Title: Y54F10AM.5 – NADH dehydrogenase [ubiquinone] 1 alpha subcomplex subunit 8, Caenorhabditis elegans

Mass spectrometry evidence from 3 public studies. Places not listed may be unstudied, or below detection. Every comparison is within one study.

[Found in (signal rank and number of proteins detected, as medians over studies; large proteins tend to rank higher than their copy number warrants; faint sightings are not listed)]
• whole body [no. 340 of 5300 (3 studies, 310 to 780)]
• L4 larva [no. 420 of 6000 (1 study)]

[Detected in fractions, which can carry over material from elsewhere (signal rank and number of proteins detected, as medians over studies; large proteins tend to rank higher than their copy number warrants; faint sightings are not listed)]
• L4 larva, mitochondria [no. 430 of 5900 (1 study)]